Forkhead box protein P2 (FOXP2), Homo sapiens

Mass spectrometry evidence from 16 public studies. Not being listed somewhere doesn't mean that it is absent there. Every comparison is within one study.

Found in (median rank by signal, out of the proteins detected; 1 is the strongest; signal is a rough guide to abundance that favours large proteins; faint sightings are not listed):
- MV4-11 cells | no. 5400 of 8400 (2 studies, 5000 to 5900)

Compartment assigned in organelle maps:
- nucleus | NCI-H1568 cells, NCI-H727 cells, HEK293 cells
- cytosol, including cytoskeleton (UniProt gives nucleus) | HCC827 cells

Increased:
- chronic heat stress 39 °C for 1 day vs 37 °C, wild type, in human HEK293T cells: 1.6× (n=3)
- chronic heat stress 39 °C for 4 days vs 37 °C, wild type, in human HEK293T cells: 1.9× (n=3)
- chronic heat stress 39 °C for 1 day vs 37 °C, Hsp90α knockout, in human HEK293T cells: 1.9× (n=3)
- chronic heat stress 39 °C for 4 days vs 37 °C, Hsp90α knockout, in human HEK293T cells: 2.4× (n=3)
- day 1 vs day 0 of neuronal differentiation, in H9 human embryonic stem cells differentiating into induced neurons by NGN2 induction: 2.5× (n=2)
- day 2 vs day 0 of neuronal differentiation, in H9 human embryonic stem cells differentiating into induced neurons by NGN2 induction: 5.8× (n=2)
- day 4 vs day 0 of neuronal differentiation, in H9 human embryonic stem cells differentiating into induced neurons by NGN2 induction: 11× (n=2)
- day 6 vs day 0 of neuronal differentiation, in H9 human embryonic stem cells differentiating into induced neurons by NGN2 induction: 14× (n=2); this study has 3 more such comparisons
- day 3 of neuronal differentiation vs undifferentiated iPSCs, in human KOLF2.1J iPSCs differentiated into neurons in culture: quantified only in day 3 (n=5)

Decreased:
- 10-fold excess cysteine vs complete medium (24 h), in human HEK293T cells: 2× (n=4)
- MG132 vs DMSO in complete medium, in human HEK293T cells: 2.1× (n=4)
- MLN4924 vs DMSO in complete medium, in human HEK293T cells: 2.4× (n=4)
- MG132 vs DMSO in cysteine-free medium, in human HEK293T cells: 2.2× (n=4)
- MLN4924 vs DMSO in cysteine-free medium, in human HEK293T cells: 2.1× (n=4)
- 10 mM FAC with copper vs untreated, in human Huh7 hepatoma cells: 1.5× (n=4)
- ATG12 knockout vs wild type, in day-12 induced neurons derived from human H9 embryonic stem cells: 1.5× (n=3)
- day 5 vs day 3 of doxycycline-induced NGN3 differentiation, in human NGN3-inducible iPSC-derived neurons (NGN3m line) differentiated in culture: quantified only in Day 3 (n=3)
- E14 (1 µM, 18 h) vs DMSO, in human MM.1S multiple myeloma cells: 2.2× (n=4)
- etoposide-resistant WERI-ETOR vs parental WERI-RB1, in human WERI-RB1 retinoblastoma cells: quantified only in WERI-RB1 (n=5)

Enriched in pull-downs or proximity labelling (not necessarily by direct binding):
- IL-23alpha co-IP vs empty vector, both UV-irradiated, in co-immunoprecipitates from transfected human cells: 5.5× (n=3)
- modified AMANZI A RNA pull-down vs sense control RNA pull-down, in RNA pull-downs from nuclear extract of human cultured cells: quantified only in AMANZI A modified (n=3)
- MAFG miniTurbo pull-down (DMSO) vs NLS-miniTurbo control, in streptavidin pull-downs of biotinylated proteins from human HEK293T cells expressing miniTurbo fusions: quantified only in MAFG DMSO (n=2)